gad1b, GAD67, Danio rerio

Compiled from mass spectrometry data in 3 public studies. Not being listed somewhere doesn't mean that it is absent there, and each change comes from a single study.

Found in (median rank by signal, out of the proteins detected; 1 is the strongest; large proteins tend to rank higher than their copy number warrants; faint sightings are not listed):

- tectum and habenula  no. 450 of 720 (1 study)
- embryo  no. 3200 of 7700 (1 study)

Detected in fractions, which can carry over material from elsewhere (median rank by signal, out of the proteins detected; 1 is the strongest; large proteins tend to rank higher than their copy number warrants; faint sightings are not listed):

- retina photoreceptors, outer segments  no. 260 of 1000 (1 study)